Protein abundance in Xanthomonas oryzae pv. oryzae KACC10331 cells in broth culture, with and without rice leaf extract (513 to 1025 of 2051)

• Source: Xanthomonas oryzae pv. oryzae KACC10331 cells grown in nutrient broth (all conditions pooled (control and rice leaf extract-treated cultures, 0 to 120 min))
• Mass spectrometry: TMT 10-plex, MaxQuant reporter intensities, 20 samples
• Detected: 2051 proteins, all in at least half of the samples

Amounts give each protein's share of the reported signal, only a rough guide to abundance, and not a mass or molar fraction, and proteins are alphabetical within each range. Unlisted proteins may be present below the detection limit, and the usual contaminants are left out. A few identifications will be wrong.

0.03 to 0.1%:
symbol,protein
acs,Acetyl-coenzyme A synthetase
aspG,Asparaginase
atoB,Acetoacetyl-CoA thiolase
cyoB,COX1 domain-containing protein
cysS,Cysteine--tRNA ligase
dnaE1,DNA polymerase III subunit alpha
egl,Cellulase domain-containing protein
fliM,Flagellar motor switch protein FliM
fpr,FAD-binding FR-type domain-containing protein
fumB,Fumarate hydratase class I
glmU,Bifunctional protein GlmU
hemH,Ferrochelatase
hmsH,TPR_REGION domain-containing protein
hsp90xc,Hsp90xo protein
idgB,Indigoidine synthesis-like protein
ispG,4-hydroxy-3-methylbut-2-en-1-yl diphosphate synthase (flavodoxin)
lptD,LPS-assembly protein LptD
mcp,Chemotaxis protein
minD,CbiA domain-containing protein
mnmE,tRNA modification GTPase MnmE
mreB,Rod shape-determining protein
mtnD,Acireductone dioxygenase
murA,UDP-N-acetylglucosamine 1-carboxyvinyltransferase
nnrE,Multifunctional fusion protein
OmpR,Response regulators consisting of a CheY-like receiver domain and a winged-helix DNA-binding domain
panC,Pantothenate synthetase
parB,ParB domain-containing protein
petA,Ubiquinol-cytochrome c reductase iron-sulfur subunit
pheT,Phenylalanine--tRNA ligase beta subunit
phoB,Two-component system regulatory protein
phoX,Alkaline phosphatase
prfA,Peptide chain release factor 1
pstS,Phosphate-binding protein PstS
pthA2,Avirulence protein
queC,7-cyano-7-deazaguanine synthase
rhlE,ATP-dependent RNA helicase
rpsP,Small ribosomal subunit protein bS16
sdaA,L-serine dehydratase
serS,Serine--tRNA ligase
SGA1,Glyco_hydro_15 domain-containing protein
sspA,Stringent starvation protein A
tatB,Sec-independent protein translocase protein TatB
trpB,Tryptophan synthase beta chain
trx,Thioredoxin domain-containing protein
VgrG,Type VI secretion system tip protein VgrG
XOO0218,YokE-like PH domain-containing protein
XOO1292,DUF3108 domain-containing protein
XOO1430,"Predicted epimerase, PhzC/PhzF homolog"
XOO1435,UDP-N-acetyl-alpha-D-muramoyl-L-alanyl-L-glutamate epimerase
XOO1607,Permeases
XOO2392,Polyhydroxyalkanoic acid synthase
XOO2531,TPR_21 domain-containing protein
XOO2545,"Transglutaminase-like enzymes, putative cysteine proteases"
XOO3022,Putative type III effector HolPsyAE
XOO3293,HotDog ACOT-type domain-containing protein
XOO3694,Secreted protein
XOO3936,Two-component system sensor protein
XOO3990,Uncharacterized protein
yfgK,GTPase Der
yojM,Superoxide dismutase

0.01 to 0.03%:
symbol,protein name
AarF,ABC1 domain-containing protein
acnA,Aconitate hydratase 1
acoK,Transcriptional regulator
acpP,Acyl carrier protein
acrF,Acriflavin resistance protein
AdhC,S-(hydroxymethyl)glutathione dehydrogenase
ahpC,Alkyl hydroperoxide reductase C
algU,RNA polymerase sigma-H factor
AlkA,ENDO3c domain-containing protein
amaA,M20_dimer domain-containing protein
amiC,MurNAc-LAA domain-containing protein
AmpC,Beta-lactamase class C and other penicillin binding proteins
ampG,MFS domain-containing protein
ank2,ANK_REP_REGION domain-containing protein
apaH,"Bis(5'-nucleosyl)-tetraphosphatase, symmetrical"
apbA,2-dehydropantoate 2-reductase
appA,Phosphoanhydride phosphohydrolase
AraC,HTH araC/xylS-type domain-containing protein
argB,Acetylglutamate kinase
aroC,Chorismate synthase
aroG,DAHP_synth_1 domain-containing protein
asnB,Glutamine amidotransferase type-2 domain-containing protein
aspC,Aminotran_1_2 domain-containing protein
AtoC,"Response regulator containing CheY-like receiver, AAA-type ATPase, and DNA-binding domains"
atpB,ATP synthase subunit a
avtA,Aminotran_1_2 domain-containing protein
BaeS,Signal transduction histidine kinase
Bcp,Thioredoxin domain-containing protein
bioA,Adenosylmethionine-8-amino-7-oxononanoate aminotransferase
bioB,Biotin synthase
blaI,Transcriptional regulator blaI family
Blc,Lipocln_cytosolic_FA-bd_dom domain-containing protein
bp26,Outer membrane protein
btuR,Corrinoid adenosyltransferase
CaiC,AMP-binding domain-containing protein
CaiD,Enoyl-CoA hydratase/carnithine racemase
cas1,CRISPR-associated endonuclease Cas1
cdh,3Beta_HSD domain-containing protein
Cfa,Cyclopropane fatty acid synthase and related methyltransferases
cfaA,Cyclopropane-fatty-acyl-phospholipid synthase
CheB,Protein-glutamate methylesterase
coaX,Type III pantothenate kinase
colR,Two-component system regulatory protein
colS,Histidine kinase
copA,Copper resistance protein A
copB,Copper resistance protein B
ctaC,Cytochrome c oxidase subunit 2
cutC,Copper homeostasis protein CutC
cysM,PALP domain-containing protein
dbpA,ATP-dependent RNA helicase
ddlA,D-alanine--D-alanine ligase
dfp,Coenzyme A biosynthesis bifunctional protein CoaBC
dgd,GFO_IDH_MocA domain-containing protein
dhs1,Phospho-2-dehydro-3-deoxyheptonate aldolase
dnaB,Replicative DNA helicase
dnaG,DNA primase
dniR,LysM domain-containing protein
draA,ABC transporter ATP-binding protein
dsbA,Thioredoxin domain-containing protein
dxs,1-deoxy-D-xylulose-5-phosphate synthase
ecpD,PapD_N domain-containing protein
engB,Probable GTP-binding protein EngB
etf-QO,Electron transfer flavoprotein-ubiquinone oxidoreductase
etfB,ETF domain-containing protein
exbD1,Biopolymer transport ExbD1 protein
fabA,3-hydroxydecanoyl-[acyl-carrier-protein] dehydratase
fabD,Malonyl CoA-acyl carrier protein transacylase
fabH,3-oxoacyl-synthase
fadA,3-ketoacyl-CoA thiolase
fadE9,Acyl-CoA dehydrogenase
fadH,"2,4-dienoyl-CoA reductase"
fhuA,TonB-dependent receptor
fis,HTH_8 domain-containing protein
Fiu,Outer membrane receptor for monomeric catechols
FixC,FAD_binding_3 domain-containing protein
flhF,Flagellar biosynthetic protein FlhF
fliG,Flagellar motor switch protein FliG
fmt,Methionyl-tRNA formyltransferase
folE,GTP cyclohydrolase 1
fruK,Phosphofructokinase
ftsE,Cell division ATP-binding protein FtsE
FtsN,SPOR domain-containing protein
ftsQ,Cell division protein FtsQ
ftsY,Signal recognition particle receptor FtsY
ftsZ,Cell division protein FtsZ
fumC,Fumarate hydratase class II
gaa,PepX_C domain-containing protein
gabD,Aldedh domain-containing protein
galM,Aldose 1-epimerase
gbpR,HTH lysR-type domain-containing protein
gcvH,Glycine cleavage system H protein
gcvT,Aminomethyltransferase
GlcD,FAD-binding PCMH-type domain-containing protein
glgB1,"1,4-alpha-glucan branching enzyme GlgB 1"
glgX,Aamy domain-containing protein
glmS,Glutamine--fructose-6-phosphate aminotransferase [isomerizing]
glnB,Nitrogen regulatory protein P-II
gltB,Glutamine amidotransferase type-2 domain-containing protein
gltD,Glutamate synthase beta subunit
gltX,Glutamate--tRNA ligase
gluP,Glucose-galactose transporter
gmk,Guanylate kinase
gndA,6PGD domain-containing protein
gpsA,Glycerol-3-phosphate dehydrogenase [NAD(P)+]
greA,Transcription elongation factor GreA
greB,Transcription elongation factor GreB
grpE,Protein GrpE
gsh1,Glutamate--cysteine ligase
gumB,SLBB domain-containing protein
gumH,GumH protein
gumI,GumI protein
gumL,PS_pyruv_trans domain-containing protein
gumM,GumM protein
HcaD,Pyr_redox_2 domain-containing protein
hemC,Porphobilinogen deaminase
hemE,Uroporphyrinogen decarboxylase
HemX,Uroporphyrin-III methyltransferase
hisB,Histidine biosynthesis bifunctional protein HisB
hisF,Imidazole glycerol phosphate synthase subunit HisF
hisG,ATP phosphoribosyltransferase
hisS,Histidine--tRNA ligase
hmgA,"Homogentisate 1,2-dioxygenase"
hmsR,"Poly-beta-1,6-N-acetyl-D-glucosamine synthase"
holB,DNA polymerase III delta subunit
hprK,HPr kinase/phosphorylase
hrcA,Heat-inducible transcription repressor HrcA
hrpA,ATP-dependent RNA helicase
hrpB1,HrpB1
hsdM-2,"Type I restriction-modification system, M subunit"
hsdR-2,"Type I restriction-modification system, R subunit"
HsdS,Restriction endonuclease S subunits
hslR,S4 RNA-binding domain-containing protein
hspA,SHSP domain-containing protein
htpX,Protease HtpX
htrA,Periplasmic serine endoprotease DegP-like
hutH,Histidine ammonia-lyase
ilvE,Branched-chain-amino-acid aminotransferase
ipsI,IpsJ protein
ispH,4-hydroxy-3-methylbut-2-enyl diphosphate reductase
LasT,tRNA (cytidine/uridine-2-O-)-methyltransferase TrmJ
lepA,Elongation factor 4
lepB,Signal peptidase I
leu,ELFV_dehydrog domain-containing protein
lldD,L-lactate dehydrogenase
lolA,Outer-membrane lipoprotein carrier protein
lolB,Outer-membrane lipoprotein LolB
lolC,Lipoprotein releasing system transmembrane protein
lpxA,Acyl-[acyl-carrier-protein]--UDP-N-acetylglucosamine O-acyltransferase
lpxC,UDP-3-O-acyl-N-acetylglucosamine deacetylase
lpxD,UDP-3-O-acylglucosamine N-acyltransferase
Lrp,HTH asnC-type domain-containing protein
LysR,HTH lysR-type domain-containing protein
malE,ABC transporter sugar binding protein
map,Methionine aminopeptidase
metH2,Methionine synthase
metL,Bifunctional aspartokinase/homoserine dehydrogenase
metR,HTH lysR-type domain-containing protein
MhpC,Abhydrolase_4 domain-containing protein
minC,Probable septum site-determining protein MinC
mltG,Endolytic murein transglycosylase
mmsA,Aldedh domain-containing protein
moeA,Molybdopterin molybdenumtransferase
motB,OmpA-like domain-containing protein
moxR,AAA domain-containing protein
mpl,"UDP-N-acetylmuramate--L-alanyl-gamma-D-glutamyl-meso-2,6-diaminoheptandioate ligase"
mraZ,Transcriptional regulator MraZ
MscS,Small-conductance mechanosensitive channel
msrP,Protein-methionine-sulfoxide reductase catalytic subunit MsrP
mtnA,Methylthioribose-1-phosphate isomerase
murE,"UDP-N-acetylmuramoyl-L-alanyl-D-glutamate--2,6-diaminopimelate ligase"
mutL,DNA mismatch repair protein MutL
mutS,DNA mismatch repair protein MutS
mutY,Adenine DNA glycosylase
mvaB,Pyruvate carboxyltransferase domain-containing protein
nadE,Glutamine-dependent NAD(+) synthetase
nagA,Amidohydro-rel domain-containing protein
natB,ABC transporter sodium permease
nbaC,"3-hydroxyanthranilate 3,4-dioxygenase"
ndhF,NADH dehydrogenase subunit 5
nerA,Oxidored_FMN domain-containing protein
nlpD,LysM domain-containing protein
nodQ,Multifunctional fusion protein
nth,Endonuclease III
nudC,Nudix hydrolase domain-containing protein
nuoB,NADH-quinone oxidoreductase subunit B
nuoC,NADH-quinone oxidoreductase subunit C
nuoD,NADH-quinone oxidoreductase subunit D
nuoE,NADH-ubiquinone oxidoreductase NQO2 subunit
nuoI,NADH-quinone oxidoreductase subunit I
nuoJ,NADH-quinone oxidoreductase subunit J
nuoM,Proton_antipo_M domain-containing protein
obg,GTPase Obg
oliA,Oligopeptide transporter
OmpW,Outer membrane protein W
oprN,Outer membrane protein OprN
orn,Oligoribonuclease
osmC,Osmotically inducible protein
ostA,Trehalose-6-phosphate synthase
oxyR,HTH lysR-type domain-containing protein
paaF,Enoyl-CoA hydratase
PaaI,4HBT domain-containing protein
pah,BH4_AAA_HYDROXYL_2 domain-containing protein
parA,AAA_31 domain-containing protein
parC,DNA topoisomerase 4 subunit A
pbeF,Pre-B cell enhancing factor-related protein
perM,Permease
petC,Cytochrome c domain-containing protein
pfkA,Pyrophosphate--fructose 6-phosphate 1-phosphotransferase
pgl,6-phosphogluconolactonase
phaF,Poly(Hydroxyalcanoate) granule associated protein
pheS,Phenylalanine--tRNA ligase alpha subunit
PhnF,HTH gntR-type domain-containing protein
phoC,Acid phosphatase
phoQ,Two-component system sensor protein
phr,Photolyase/cryptochrome alpha/beta domain-containing protein
phS,GAF domain-containing protein
pilD,Type 4 prepilin-like proteins leader peptide-processing enzyme
PilE,Tfp pilus assembly protein PilE
pilG,Response regulatory domain-containing protein
pilI,CheW-like domain-containing protein
piuB,Iron-uptake factor
plsB,Glycerol-3-phosphate acyltransferase
PlsC,PlsC domain-containing protein
pmrA,HlyD_D23 domain-containing protein
ponB,Penicillin-binding protein 1B
ppx,Ppx-GppA domain-containing protein
PqaA,PhoPQ-activated pathogenicity-related protein
pqqC,Pyrroloquinoline-quinone synthase
prnA,Tryptophan halogenase
proA,Gamma-glutamyl phosphate reductase
prpB,2-methylisocitrate lyase
psd,Phosphatidylserine decarboxylase proenzyme
pssA,Phosphatidylserine synthase
ptr1,Pteridine reductase 1
ptsH,HPr domain-containing protein
ptsI,Phosphoenolpyruvate-protein phosphotransferase
purB,Adenylosuccinate lyase
purC,Phosphoribosylaminoimidazole-succinocarboxamide synthase
purD,Phosphoribosylamine--glycine ligase
purH,Bifunctional purine biosynthesis protein PurH
purT,Formate-dependent phosphoribosylglycinamide formyltransferase
pyrC,Dihydroorotase
pyrH,Uridylate kinase
Qor,PKS_ER domain-containing protein
queA,S-adenosylmethionine:tRNA ribosyltransferase-isomerase
rapK,Pteridine-dependent deoxygenase like protein
raxP,Sulfate adenylyltransferase subunit 2
rbfC,O-antigen biosynthesis protein
RbsK,PfkB domain-containing protein
recC,RecBCD enzyme subunit RecC
RhbC,Siderophore synthetase component
ribE,Riboflavin synthase alpha chain
RimL,N-acetyltransferase domain-containing protein
rimP,Ribosome maturation factor RimP
rlmL,Ribosomal RNA large subunit methyltransferase K/L
rlpA,Endolytic peptidoglycan transglycosylase RlpA
rlpB,LPS-assembly lipoprotein LptE
rmlA,Glucose-1-phosphate thymidylyltransferase
rmlD,dTDP-4-dehydrorhamnose reductase
rnd,Ribonuclease D
rng,S1 motif domain-containing protein
rpe,D-ribulose-5-phosphate 3-epimerase
rpfC,RpfC protein
rph,Ribonuclease PH
rplT,Large ribosomal subunit protein bL20
rpoE,RNA polymerase sigma factor
rpsF,Small ribosomal subunit protein bS6
rpsJ,Small ribosomal subunit protein uS10
rsfS,Ribosomal silencing factor RsfS
rsmA,Ribosomal RNA small subunit methyltransferase A
rsmC,MTS domain-containing protein
ruvB,Holliday junction branch migration complex subunit RuvB
salR,HTH lacI-type domain-containing protein
sbcB,Exodeoxyribonuclease I
SEC63,J domain-containing protein
secE,Protein translocase subunit SecE
sglT,Sodium/glucose cotransport protein
slt,Soluble lytic murein transglycosylase
slyD,Peptidyl-prolyl cis-trans isomerase
sndH,GSDH domain-containing protein
speE,Polyamine aminopropyltransferase
spoT,Pentaphosphate guanosine-3-pyrophosphohydrolase
SSL2,ResIII domain-containing protein
suhB,Inositol-1-monophosphatase
sun,SAM_MT_RSMB_NOP domain-containing protein
Tas,Aldo_ket_red domain-containing protein
tdh,L-threonine 3-dehydrogenase
tdk,Thymidine kinase
tgt,Queuine tRNA-ribosyltransferase
ThiE,Nudix hydrolase domain-containing protein
thiG,Thiazole synthase
tptC,ABC transporter domain-containing protein
traB,Pheromone shutdown protein
trn2,Tropinone reductase
trpG,Glutamine amidotransferase type-1 domain-containing protein
trpS,Tryptophan--tRNA ligase
Ttg2C,MlaD domain-containing protein
tyrS,Tyrosine--tRNA ligase
ubiE,Ubiquinone/menaquinone biosynthesis C-methyltransferase UbiE
ubiG,Ubiquinone biosynthesis O-methyltransferase
ubiH,FAD_binding_3 domain-containing protein
ugpC,ABC transporter domain-containing protein
uppS,"Ditrans,polycis-undecaprenyl-diphosphate synthase ((2E,6E)-farnesyl-diphosphate specific)"
uvrB,UvrABC system protein B
vacJ,Lipoprotein
WcaA,Glyco_trans_2-like domain-containing protein
wrbA,Flavodoxin-like domain-containing protein
wzt,ABC transporter domain-containing protein
xanA,Phosphoglucomutase phosphomannomutase
XerD,Phage_integrase domain-containing protein
XkdP,LysM domain-containing protein
XOO0230,DUF218 domain-containing protein
XOO0253,Uncharacterized protein
XOO0266,DUF4375 domain-containing protein
XOO0358,DDE_Tnp_1 domain-containing protein
XOO0378,DUF3800 domain-containing protein
XOO0399,DUF885 domain-containing protein
XOO0472,N-acetyltransferase domain-containing protein
XOO0522,Transmembrane protein
XOO0536,ATPase_AAA_core domain-containing protein
XOO0568,Transmembrane protein
XOO0574,Lipoprotein
XOO0576,DUF4124 domain-containing protein
XOO0577,DUF4124 domain-containing protein
XOO0608,Endonuclease
XOO0629,DUF802 domain-containing protein
XOO0637,Putative transposase
XOO0678,Glutathione peroxidase
XOO0711,Nucleotide-binding protein XOO0711
XOO0810,DUF4124 domain-containing protein
XOO0868,CRISPR-associated exonuclease Cas4
XOO0876,7-methyl-GTP pyrophosphatase
XOO0951,Response regulator
XOO1051,DUF2875 domain-containing protein
XOO1096,Flavohemoglobin expression-modulating QEGLA motif protein
XOO1130,Cell division protein ZapA
XOO1144,YicC family protein
XOO1146,Putative transposase
XOO1168,DUF58 domain-containing protein
XOO1174,Protein BatD
XOO1197,Endonuclease
XOO1249,DUF2491 family protein
XOO1262,JmjC domain-containing protein
XOO1291,EF-hand domain-containing protein
XOO1338,Uncharacterized protein
XOO1445,Hydrolase
XOO1456,T6SS Phospholipase effector Tle1-like catalytic domain-containing protein
XOO1457,Secreted protein
XOO1524,FMN_red domain-containing protein
XOO1598,Polyphenol oxidase
XOO1609,Endo/exonuclease/phosphatase domain-containing protein
XOO1641,Toxin VasX N-terminal region domain-containing protein
XOO1771,Glycoside hydrolase family 125 protein
XOO1790,NTP pyrophosphohydrolase MazG-like domain-containing protein
XOO1902,DUF2383 domain-containing protein
XOO1918,Anti-sigma K factor RskA C-terminal domain-containing protein
XOO1931,DUF885 family protein
XOO2046,JmjC domain-containing protein
XOO2068,Uncharacterized protein
XOO2118,Putative transposase
XOO2164,YCII domain-containing protein
XOO2169,Glycoamylase domain-containing protein
XOO2185,Polysacc_synt_2 domain-containing protein
XOO2203,DUF8082 domain-containing protein
XOO2212,Putative phosphoenolpyruvate synthase regulatory protein
XOO2312,CAF17 C-terminal domain-containing protein
XOO2391,FHA domain-containing protein
XOO2408,DUF3011 domain-containing protein
XOO2434,5-nucleotidase
XOO2532,DUF4115 domain-containing protein
XOO2561,"Predicted signal transduction protein containing a membrane domain, an EAL and a GGDEF domain"
XOO2564,Histidine kinase domain-containing protein
XOO2598,Methyltransf_21 domain-containing protein
XOO2615,GGDEF domain-containing protein
XOO2730,TraB/GumN family protein
XOO2731,DUF1684 domain-containing protein
XOO2741,FGE-sulfatase domain-containing protein
XOO2794,Superfamily I DNA and RNA helicases and helicase subunits
XOO2817,Uncharacterized protein conserved in bacteria
XOO2894,MOSC domain-containing protein
XOO2918,SGL domain-containing protein
XOO2925,RraB domain-containing protein
XOO2927,PINc domain-containing protein
XOO2975,Phosphate transport regulator (Distant homolog of PhoU)
XOO3014,Avirulence protein
XOO3112,Glycoside hydrolase family 127 protein
XOO3122,F5/8 type C domain-containing protein
XOO3211,Trm112 family protein
XOO3302,DUF4870 domain-containing protein
XOO3312,AsmA-like C-terminal domain-containing protein
XOO3324,DnaJ domain protein
XOO3416,DUF3999 domain-containing protein
XOO3437,HDOD domain-containing protein
XOO3452,Type I restriction enzyme R Protein
XOO3476,Type VI secretion system baseplate subunit TssG
XOO3481,Type VI secretion system contractile sheath small subunit
XOO3484,Type VI secretion system baseplate subunit TssK
XOO3514,ImpA_N domain-containing protein
XOO3518,Peptidase_M15_4 domain-containing protein
XOO3539,Dipeptidyl carboxypeptidase
XOO3636,DUF1631 domain-containing protein
XOO3665,Putative beta-barrel assembly-enhancing protease
XOO3760,Putative transposase
XOO3803,DUF2058 domain-containing protein
XOO3934,Histidine kinase-response regulator hybrid protein
XOO3948,Nudix hydrolase domain-containing protein
XOO3965,Immunity protein 72 domain-containing protein
XOO4005,Predicted transcriptional regulator
XOO4006,Putative salt-induced outer membrane protein
XOO4050,Probable lipid kinase YegS-like
XOO4168,SWIM-type domain-containing protein
XOO4191,DUF1338 domain-containing protein
XOO4201,Two-component system sensor protein
XOO4211,N6_N4_Mtase domain-containing protein
XOO4305,Outer membrane protein
XOO4306,Translocation and assembly module TamB C-terminal domain-containing protein
XOO4362,Aminotran_5 domain-containing protein
XOO4397,Sulfotransferase family protein
XOO4517,GYF_2 domain-containing protein
XOO4534,DUF1456 family protein
XOO4573,Zinc-type alcohol dehydrogenase-like protein
XOO4584,DUF1820 family protein
XOO4596,DUF4194 domain-containing protein
XOO4625,PUA domain-containing protein
XOO4713,Predicted small secreted protein
XOO4729,Alanine acetyltransferase
XOO4752,"Predicted transcriptional regulator, BolA superfamily"
XOO4777,IS1404 transposase
XOO4882,DUF4123 domain-containing protein
XOO4883,Uncharacterized protein
XOO4911,Uncharacterized protein
xphIM,Eco57I domain-containing protein
xphIR,Restriction endonuclease
xpsK,Type II secretion system protein K
xpsL,General secretion pathway protein L
xpsM,General secretion pathway protein M
xpsN,General secretion pathway protein N
xrvA,HNS domain-containing protein
xseA,Exodeoxyribonuclease 7 large subunit
XylB,Xylulose kinase
yadG,ABC transporter domain-containing protein
ybaL,RCK N-terminal domain-containing protein
ybaR,STAS domain-containing protein
ybeY,Endoribonuclease YbeY
ycgR,Flagellar brake protein YcgR
yegD,Heat shock protein
yehX,ABC transporter domain-containing protein
yhbG,ABC transporter domain-containing protein
yncD,Iron transporter
ynhC,ABC transporter permease
ynhD,ABC transporter domain-containing protein
ynhE,ABC transporter permease
yrbE,ABC transporter permease